Homo sapiens A0A5C2GRK2 (IG c7_light_IGKV3-20_IGKJ5)

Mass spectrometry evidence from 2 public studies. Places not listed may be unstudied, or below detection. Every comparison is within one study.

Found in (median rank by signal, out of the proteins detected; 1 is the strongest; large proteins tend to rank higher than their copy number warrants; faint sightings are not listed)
  kidney perfusate | #180 of 310 (1 study)
  breast | #2100 of 7300 (1 study)

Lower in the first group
  surgically resected breast tissue from patients with triple-negative breast cancer | triple-negative breast tumor vs matched adjacent non-tumor tissue | 7.7x (n=9)